**Zea mays Nucleoside diphosphate kinase (ZEAMMB73_Zm00001d021526)**

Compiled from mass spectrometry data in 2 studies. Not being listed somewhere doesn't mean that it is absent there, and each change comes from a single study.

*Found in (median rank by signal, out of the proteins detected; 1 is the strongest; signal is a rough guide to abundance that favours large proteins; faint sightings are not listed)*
  leaf	no. 600 of 1700 (1 study)
  callus	no. 560 of 1400 (1 study)

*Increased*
  callus induced in culture from immature zygotic embryos of maize Tuxpeño VS-535 vs immature zygotic embryos of maize Tuxpeño VS-535; callus induced from immature embryo (one month) vs immature embryo: quantified only in Callus from immature (n=3)
  callus induced in culture from mature zygotic embryos of maize Tuxpeño VS-535 vs mature zygotic embryos of maize Tuxpeño VS-535; callus induced from mature embryo (one month) vs mature embryo: quantified only in Callus from mature (n=3)